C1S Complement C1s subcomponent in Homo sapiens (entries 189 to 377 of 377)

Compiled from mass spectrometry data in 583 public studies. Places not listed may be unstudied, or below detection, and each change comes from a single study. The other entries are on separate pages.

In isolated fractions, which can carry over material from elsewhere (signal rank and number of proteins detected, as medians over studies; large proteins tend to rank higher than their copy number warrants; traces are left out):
• breast fibroblasts, extracellular vesicles [rank 28 of 1100 (1 study)]
• cerebrospinal fluid, extracellular vesicles [rank 33 of 1300 (1 study)]
• A549 cells, culture medium [rank 35 of 1400 (3 studies, 34 to 87)]
• stem cells from human exfoliated deciduous teeth, culture medium [rank 43 of 2100 (1 study)]
• cancer-associated fibroblasts, culture medium [rank 50 of 2300 (2 studies, 23 to 76)]
• adipose-derived mesenchymal stem cells, culture medium [rank 18 of 270 (1 study)]
• adipose-derived stem cells, culture medium [rank 30 of 700 (1 study)]
• cerebrospinal fluid, bead-enriched fraction [rank 34 of 880 (1 study)]
• blood serum, pH 3 detergent phase fraction [rank 14 of 140 (1 study)]
• adipose-derived mesenchymal stromal cells, culture medium [rank 36 of 870 (4 studies, 13 to 52)]
• iPSC-derived cardiomyocytes, culture medium [rank 49 of 1500 (1 study)]
• HepaRG cells, culture medium [rank 21 of 260 (1 study)]
• adipocytes, culture medium [rank 56 of 1600 (1 study)]
• dermal fibroblasts, culture medium [rank 34 of 540 (3 studies, 30 to 57)]
• mesenchymal stromal cells, culture medium [rank 19 of 150 (1 study)]
• blood plasma, extracellular vesicles [rank 48 of 930 (9 studies, middle half 35 to 140)]
• iPSC-derived astrocytes, culture medium [rank 93 of 3100 (1 study)]
• blood, depleted of abundant proteins [rank 48 of 710 (1 study)]
• cerebrospinal fluid, depleted of abundant proteins [rank 52 of 730 (4 studies, 35 to 76)]
• blood plasma, depleted of abundant proteins (Homo sapiens with Salmonella enterica) [rank 36 of 350 (1 study)]
• blood serum, extracellular vesicles (Homo sapiens with Mycobacterium tuberculosis) [rank 42 of 390 (1 study)]
• blood serum, extracellular vesicles [rank 52 of 580 (2 studies, 48 to 57)]
• blood plasma, depleted of abundant proteins [rank 47 of 450 (37 studies, middle half 37 to 57)]
• blood serum, depleted of abundant proteins [rank 51 of 440 (17 studies, middle half 43 to 61)]
• glioblastoma cells, culture medium [rank 120 of 2400 (1 study)]
• mesenchymal stem cells, culture medium [rank 78 of 950 (1 study)]
• articular cartilage explants, culture medium [rank 56 of 460 (1 study)]
• leukocyte- and platelet-rich fibrin, culture medium [rank 79 of 900 (1 study)]
• amniotic mesenchymal stem cells, culture medium [rank 89 of 970 (1 study)]
• synovial fluid, depleted of abundant proteins [rank 54 of 350 (1 study)]
• osteochondral explant culture medium, culture medium [rank 63 of 450 (1 study)]
• ascites, extracellular vesicles [rank 120 of 1600 (2 studies, 110 to 130)]
• blood serum, pH 7 detergent phase fraction [rank 40 of 170 (1 study)]
• myotubes, culture medium [rank 150 of 2500 (1 study)]
• blood serum, pH 11 detergent phase fraction [rank 40 of 160 (1 study)]
• ascites, depleted of abundant proteins [rank 66 of 420 (1 study)]
• ascites, soluble fraction [rank 65 of 380 (1 study)]
• hBMSC-TERT cells, culture medium [rank 47 of 180 (1 study)]
• HBEC34-KT cells, culture medium [rank 250 of 5000 (1 study)]
• aorta, anion exchange early peak [rank 120 of 1200 (1 study)]
• pericardial fluid, depleted of abundant proteins [rank 70 of 380 (1 study)]
• 3D bone model, culture medium [rank 180 of 2300 (1 study)]
• hTERT-RPE1 cells, culture medium [rank 87 of 540 (1 study)]
• endometrial stromal cells, culture medium [rank 96 of 620 (1 study)]
• bone marrow mesenchymal stem cells, culture medium [rank 120 of 760 (2 studies, 64 to 170)]
• T98G cells, culture medium [rank 93 of 450 (1 study)]
• cerebral organoids, extracellular vesicles [rank 160 of 1300 (1 study)]
• HepG2 cells, culture medium [rank 160 of 1100 (1 study)]
• aqueous humor, depleted of abundant proteins [rank 110 of 530 (1 study)]
• vascular smooth muscle cells, extracellular vesicles [rank 130 of 740 (1 study)]
• primary hepatocytes, culture medium [rank 140 of 870 (1 study)]
• H2228 cells, culture medium [rank 200 of 1300 (1 study)]
• HS-5 cells, culture medium [rank 250 of 1900 (1 study)]
• WI-26 fibroblasts, culture medium [rank 290 of 2000 (1 study)]
• platelets, secretome [rank 290 of 1900 (1 study)]
• breast adipose tissue, extracellular vesicles [rank 330 of 2300 (1 study)]
• kidney machine perfusate, depleted of abundant proteins [rank 170 of 600 (1 study)]
• BxPC-3 cells, culture medium [rank 350 of 2600 (1 study)]
• fibroblasts, culture medium [rank 240 of 1200 (2 studies, 35 to 440)]
• Man-13 embryonic stem cells, culture medium [rank 350 of 2300 (1 study)]
• cancer-associated myofibroblasts, culture medium [rank 230 of 1000 (1 study)]
• aortic valve, core matrisome extract [rank 200 of 740 (1 study)]
• MHCC97L cells, culture medium [rank 240 of 1100 (1 study)]
• bronchoalveolar lavage fluid, depleted of abundant proteins [rank 260 of 1200 (2 studies, 190 to 330)]
• wound fluid, peptide fraction (<30 kDa filtrate) [rank 220 of 840 (1 study)]
• hemodialysis filter membrane eluate, eluate [rank 250 of 1000 (1 study)]
• MIA PaCa-2 cells, culture medium [rank 380 of 1800 (2 studies, 170 to 590)]
• aorta, whole extract [rank 400 of 2000 (1 study)]
• aorta, anion exchange late peak [rank 380 of 1700 (1 study)]
• AC16 cells, extracellular vesicles [rank 430 of 2000 (1 study)]
• pancreatic stellate cells, culture medium [rank 450 of 2100 (1 study)]
• Huh7 cells, culture medium [rank 390 of 1400 (1 study)]
• lung cancer cell lines, culture medium [rank 660 of 4100 (1 study)]
• colorectal cancer cell lines, culture medium [rank 870 of 4100 (1 study)]
• HUVEC, culture medium [rank 770 of 3100 (1 study)]
• pancreatic cancer cell lines, culture medium [rank 980 of 4100 (1 study)]
• SW480 cells, culture medium [rank 1200 of 5100 (1 study)]

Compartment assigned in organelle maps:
• endoplasmic reticulum (UniProt gives secreted and cell surface) [MRC-5 cells, HFFF2 cells]

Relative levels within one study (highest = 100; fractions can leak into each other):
• biliary tract cancer cell lines 100, upper aerodigestive tract cancer cell lines 48, pleura cancer cell lines 48, kidney cancer cell lines 38, down to endometrium cancer cell lines 7
• HCC1569 cells 100, BT-549 cells 51, HCC1187 cells 28, HCC1937 cells 17, down to LCC2 cells 9
• hepatocytes 100, Kupffer cells 8, hepatic stellate cells 7
• white adipose tissue 100, stromal vascular fraction 30
• cancer-associated fibroblasts culture medium 100, lung cancer cell lines culture medium 15, colorectal cancer cell lines culture medium 12, pancreatic cancer cell lines culture medium 10
• fractions of blood serum: polymeric IgA1 fraction 100, IgA1 immune complex fraction 9
• fractions of blood plasma: depleted of abundant proteins 100, whole 82, extracellular vesicles 31
• fractions of aorta: anion exchange early peak 100, whole extract 7, anion exchange late peak 7

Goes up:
• 6 Gy irradiation (48 h) vs untreated, in PBRM1 knockout cells [human 1BR3-hTERT immortalized fibroblasts]: 4.3-fold (n=2)
• IFN-beta deltaS13 10x vs mock [human A549 lung epithelial cells carrying an ISG15-promoter Renilla reporter (AIR cells)]: 2.5-fold (n=3)
• IFN-beta deltaS13 vs wild-type IFN-beta, both at 1x dose [human A549 lung epithelial cells carrying an ISG15-promoter Renilla reporter (AIR cells)]: 1.6-fold (n=3)
• nsp15 H235A EndoU mutant vs wild-type SARS-CoV-2 (72 h) [human stem cell-derived lung alveolar type II epithelial cells]: quantified only in H235A 72h (n=3)
• nsp15 K290A EndoU mutant vs wild-type SARS-CoV-2 (72 h) [human stem cell-derived lung alveolar type II epithelial cells]: quantified only in K290A 72h (n=3)
• inflammatory cytokines (TNF-alpha, IL-6, sIL-6R) vs untreated [culture medium of human articular cartilage explants]: 2.9-fold (n=3, technical repeats)
• interferon gamma vs untreated [human blood outgrowth endothelial cells grown in culture]: quantified only in BOEC IFNγ (n=3)
• IFN-gamma vs untreated [concentrated conditioned medium of human bone marrow-derived multipotent stromal cells cultured in serum-free medium]: 2.4-fold (n=4)
• interferon gamma vs untreated [cultured human brain endothelial cells]: quantified only in Brain IFNγ (n=3)
• interferon gamma vs untreated [cultured human cardiac endothelial cells]: quantified only in Cardiac IFNγ (n=3)
• colorectal cancer vs adenoma [colorectal carcinoma tissue vs colorectal adenoma tissue]: 2.5-fold (n=30)
• L37AY40A mutant anastellin (30 µM, 24 h) vs untreated [conditioned basal media from primary human coronary artery smooth muscle cells]: 2.5-fold (n=3)
• STM METTL3 inhibitor vs DMSO [secreted proteins in conditioned medium of cultured human cells]: 2.4-fold (n=4)
• neoplastic parenchyma vs histologically healthy acinar parenchyma [microdissected parenchymal regions of pancreas from pancreatic ductal adenocarcinoma patients]: 1.9-fold (n=9)
• Sendai virus (8 h) vs uninfected [human fibroblast cells]: 1.5-fold (n=2)
• cerebral amyloid angiopathy vs non-demented controls (Braak 0-3) [frontal cortex tissue homogenates from human donors]: 1.5-fold (n=5)
• differentiated glioma cells vs glioma stem-like cells [conditioned medium of patient-derived human glioblastoma cell lines MGG4, MGG6 and MGG8]: 38-fold (n=3)
• IL-1β vs vehicle control [culture medium of human HaCaT keratinocytes]: quantified only in IL-1β (n=5)
• gefitinib-resistant HCC827/GR vs parental HCC827 [human HCC827 lung adenocarcinoma cells]: 3.6-fold (n=3)
• elesclomol with CuCl2 vs vehicle (DMSO) [human HT-1080 fibrosarcoma cells]: 1.8-fold (n=3)
• RSL3 vs vehicle (DMSO) [human HT-1080 fibrosarcoma cells]: 4.6-fold (n=3)
• DMAG-17 (3 days) vs untreated [proliferative early-passage human IMR90 lung fibroblasts]: 1.6-fold (n=3)
• serum starvation (0.01% FBS, 1 day) vs complete medium [proliferative early-passage human IMR90 lung fibroblasts]: 4.8-fold (n=3)
• TNFα and IL-1β stimulation (14 days) vs unstimulated [small extracellular vesicles from the supernatant of human iPSC-derived astrocytes]: quantified only in TNFα+IL-1β D14 (n=5)
• day 4 of differentiation vs day 0 iPSCs [human Ff-I01 iPSCs differentiated into hepatocyte-like cells in 2D culture]: 5.9-fold (n=2)
• day 7 of differentiation vs day 0 iPSCs [human Ff-I01 iPSCs differentiated into hepatocyte-like cells in 2D culture]: 2.7-fold (n=3)
• day 9 of differentiation vs day 0 iPSCs [human Ff-I01 iPSCs differentiated into hepatocyte-like cells in 2D culture]: 4.8-fold (n=3)
• day 11 of differentiation vs day 0 iPSCs [human Ff-I01 iPSCs differentiated into hepatocyte-like cells in 2D culture]: 7.2-fold (n=3); this study has 3 more such comparisons
• A-83-01 vs no inhibitor, both with TGFb [human LX2 hepatic stellate cells]: 5.3-fold (n=3)
• 25% cell-free amniotic fluid vs none, both with TGFb [human LX2 hepatic stellate cells]: 6.9-fold (n=3)
• palbociclib (7 days) vs DMSO [serum-free culture medium of human MDA-MB-231 breast cancer cells]: 1.4-fold (n=3)
• MMP15 siRNA vs control siRNA [conditioned medium of human MIA PaCa-2 cells]: 1.6-fold (n=3)
• pancreatic ductal adenocarcinoma vs normal [formalin-fixed paraffin-embedded pancreas tissue from people]: 1.7-fold (n=9)
• sotorasib (3 days) vs DMSO [human pancreatic ductal adenocarcinoma cells]: 2.8-fold (n=3)
• sotorasib plus JWJ-01-306 vs sotorasib alone (3 days) [human pancreatic ductal adenocarcinoma cells]: 1.5-fold (n=3)
• sotorasib plus JWJ-01-306 vs sotorasib alone (5 days) [human pancreatic ductal adenocarcinoma cells]: 1.9-fold (n=3)
• IL-1β priming vs unprimed [conditioned medium of placenta-derived mesenchymal stromal cells from human donors]: 2.6-fold (n=3)
• late-onset Alzheimer's disease vs age-matched cognitively unimpaired older controls [post-mortem middle temporal lobe grey matter from human donors]: 1.6-fold (n=31)
• M1 polarization (LPS + IFN-γ, 24 h) vs resting M0, wild-type cells [secretome (serum-free conditioned medium) of PMA-differentiated human THP-1 macrophages]: quantified only in WT M1 (n=3)
• M1 polarization (LPS + IFN-γ, 24 h) vs resting M0, serglycin knockout cells [secretome (serum-free conditioned medium) of PMA-differentiated human THP-1 macrophages]: quantified only in KO M1 (n=3)
• CKD stage 5 vs healthy controls [urine of adult people]: 5.1-fold (n=6)
• CKD stage 5 vs CKD stage 1 [urine of adult people]: 5-fold (n=9)
• recipients 4 weeks after transplantation vs donors before transplantation [urine of people in living kidney transplantation]: 4.8-fold (n=23)
• reconditioning with whole blood vs decellularized [tissue-engineered human veins]: 5.1-fold (n=15)

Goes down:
• adrenocortical tumour vs normal adrenal tissue [adrenal gland tissue from children]: 3.8-fold (n=32)
• about 26 weeks vs about 20 weeks of gestation [albumin-depleted amniotic fluid from pregnant women]: 1.6-fold (n=7)
• 7 days storage vs immediate processing, citrate tube [large extracellular vesicles isolated from blood plasma of healthy adults]: 11-fold (n=3)
• CHIR99021 vs untreated [concentrated conditioned medium of human bone marrow-derived multipotent stromal cells cultured in serum-free medium]: 1.7-fold (n=4)
• CHIR99021 plus IFN-gamma vs IFN-gamma alone [concentrated conditioned medium of human bone marrow-derived multipotent stromal cells cultured in serum-free medium]: 2.3-fold (n=4)
• triple-negative breast tumor vs matched adjacent non-tumor tissue [surgically resected breast tissue from patients with triple-negative breast cancer]: 2.1-fold (n=9)
• 1% blood spike-in vs no blood [cerebrospinal fluid from human donors]: 2-fold (n=4)
• P2 + P5 peptides vs untreated [secreted proteins in serum-free culture supernatant of primary human dermal fibroblasts]: 3.1-fold (n=3)
• 5 µM tebufenpyrad (24 h) vs DMSO solvent control [culture medium of differentiated human HepaRG cells]: 3-fold (n=3)
• 10 µM tebufenpyrad (24 h) vs DMSO solvent control [culture medium of differentiated human HepaRG cells]: 11-fold (n=3)
• 10 µM tebufenpyrad vs DMSO solvent control, 4 h [culture medium of differentiated human HepaRG cells]: 3.7-fold (n=3)
• 10 µM tebufenpyrad vs DMSO solvent control, 8 h [culture medium of differentiated human HepaRG cells]: 2.2-fold (n=3)
• 10 µM tebufenpyrad vs DMSO solvent control, 24 h [culture medium of differentiated human HepaRG cells]: 3.9-fold (n=3)
• serum-free substitute vs fetal bovine serum at seeding, 3 weeks culture [3D spheroids of primary human hepatocytes]: 1.6-fold (n=4)
• 5 uM alpha-amanitin (24 h) vs DMSO control [secretome (conditioned medium) of human Huh-7 cells]: 2.3-fold (n=2)
• TGF-β1 (48 h) vs untreated [culture medium of human kidney PDGFRβ+ mesenchymal cells]: 1.5-fold (n=3)
• TGF-β1 (72 h) vs untreated [culture medium of human kidney PDGFRβ+ mesenchymal cells]: 1.6-fold (n=3)
• TGF-β1 (96 h) vs untreated [culture medium of human kidney PDGFRβ+ mesenchymal cells]: 1.8-fold (n=3)
• SHP099 vs DMSO [conditioned medium of human pancreatic stellate cells]: 1.8-fold (n=3)
• 12 h after enzymatic dissociation vs undissociated monolayer [human induced pluripotent stem cell-derived retinal pigment epithelium monolayers]: 2.6-fold (n=3)
• 48 h after enzymatic dissociation vs undissociated monolayer [human induced pluripotent stem cell-derived retinal pigment epithelium monolayers]: 2-fold (n=3)
• rosiglitazone vs DMSO (4 days) [in vitro differentiated human SGBS adipocytes]: 1.8-fold (n=4)
• 10 µM AKR1C1 inhibitor vs DMSO (4 days) [in vitro differentiated human SGBS adipocytes]: 1.6-fold (n=4)
• 10 µM TBBPS vs DMSO (4 days) [in vitro differentiated human SGBS adipocytes]: 2.1-fold (n=4)
• 10 µM TCBPS vs DMSO (4 days) [in vitro differentiated human SGBS adipocytes]: 1.7-fold (n=4); this study has 2 more such comparisons
• psoriatic lesional skin vs healthy skin [skin biopsies of human volunteers and psoriasis patients]: 2.4-fold (n=5)
• lesional vs normally looking skin of psoriasis patients [skin biopsies of human volunteers and psoriasis patients]: 1.7-fold (n=5)
• abrocitinib 4 weeks vs before treatment, lesional skin [skin tape strips from adults with moderate-to-severe atopic dermatitis, abrocitinib arm]: 3.1-fold (n=11)
• TNFRSF11B overexpression vs control [conditioned medium of human umbilical cord mesenchymal stem cells]: 1.5-fold (n=3)
• GRASP55 knockout vs wild type [secreted proteins in culture medium of human WI-26 fibroblasts]: 1.9-fold (n=4)

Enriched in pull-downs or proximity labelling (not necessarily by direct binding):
• streptolysin O pull-down vs C5a peptidase pull-down [pooled human plasma affinity-enriched on Strep-Tactin resin with a tagged bait]: 4.8-fold (n=3, technical repeats)
• streptolysin O pull-down vs GFP pull-down, 50% plasma [pooled human plasma affinity-enriched on Strep-Tactin resin with a tagged bait]: quantified only in SLO 50% (n=3, technical repeats)
• streptolysin O pull-down vs GFP pull-down, undiluted plasma [pooled human plasma affinity-enriched on Strep-Tactin resin with a tagged bait]: quantified only in SLO 100% (n=3, technical repeats)
• streptolysin O pull-down vs C5a peptidase pull-down, undiluted plasma [pooled human plasma affinity-enriched on Strep-Tactin resin with a tagged bait]: 6.4-fold (n=3, technical repeats)
• streptolysin O pull-down vs GFP alone, undiluted plasma [Strep-Tactin pull-downs from pooled human blood plasma]: 26-fold (n=3, technical repeats)
• C5a peptidase pull-down vs GFP alone, undiluted plasma [Strep-Tactin pull-downs from pooled human blood plasma]: 5.4-fold (n=3, technical repeats)
• streptolysin O pull-down vs GFP alone, plasma diluted to 50% [Strep-Tactin pull-downs from pooled human blood plasma]: 6.2-fold (n=3, technical repeats)
• nanoparticle set B enrichment vs no nanoparticles [human cerebrospinal fluid peptides in the flow-through of mixed-mode anion exchange glycopeptide enrichment]: 4.2-fold (n=2)

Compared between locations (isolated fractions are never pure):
• amniotic mesenchymal stem cell medium vs amniotic epithelial cell medium [Homo sapiens culture medium]: quantified only in hAMSC medium (n=3)
• anion exchange early peak vs protein extract [guanidine-HCl extracts of thoracic aortic aneurysm tissue from patients]: 14-fold higher (n=3)
• anion exchange late peak vs early peak [guanidine-HCl extracts of thoracic aortic aneurysm tissue from patients]: 15-fold lower (n=3)
• heparin cation exchange peak vs protein extract [guanidine-HCl extracts of thoracic aortic aneurysm tissue from patients]: 1.9-fold lower (n=4)
• EV-rich SEC fraction vs bulk protein SEC fraction [Homo sapiens ascites]: 3.2-fold lower (n=12)
• polymeric IgA1 fraction vs monomeric IgA1 fraction [Homo sapiens blood serum]: 47-fold higher (n=9)
• CAF secretome vs colorectal cancer cell secretome [Homo sapiens culture medium]: 5.3-fold higher (n=9)
• P3 vs P2 subpopulation [small extracellular vesicles from human cardiac progenitor cell cultures, SEC-separated]: quantified only in P3 smallest (n=4)
• extracellular vesicles vs input CSF [Homo sapiens cerebrospinal fluid]: 7.4-fold higher (n=2, technical repeats)
• fibroblastic focus vs adjacent alveoli [Homo sapiens]: 2.9-fold higher (n=6)
• fibroblastic foci vs IPF alveoli [laser-capture microdissected formalin-fixed lung tissue from humans]: 2.3-fold higher (n=12)
• hepatic stellate cells vs hepatocytes [Homo sapiens]: 14-fold lower (n=3)
• left atrium vs left ventricle [human heart tissue biopsies from patients undergoing mitral valve surgery]: 2.8-fold higher (n=3)
• liver sinusoidal endothelial cells vs hepatocytes [Homo sapiens]: quantified only in Hepatocytes (n=3)
• extracellular vesicle fraction vs soluble factor fraction [serum-free conditioned medium of human MRC5 lung fibroblasts]: 10-fold lower (n=5)
• stroma vs tumor epithelium [Homo sapiens]: 8.2-fold higher (n=15)
• skull vs pelvis [Homo sapiens]: 1.7-fold higher (n=15)
• subacromial bursa vs supraspinatus tendon [Homo sapiens]: 2.4-fold lower (n=7)
• fibroblast-like synoviocytes vs mesenchymal stromal cells [Homo sapiens]: 7.2-fold higher (n=5)
• synovial fluid vs blood plasma [Homo sapiens]: 2.8-fold lower (n=9)
• whole adipose tissue vs stromal vascular fraction [Homo sapiens]: 3.6-fold higher (n=7)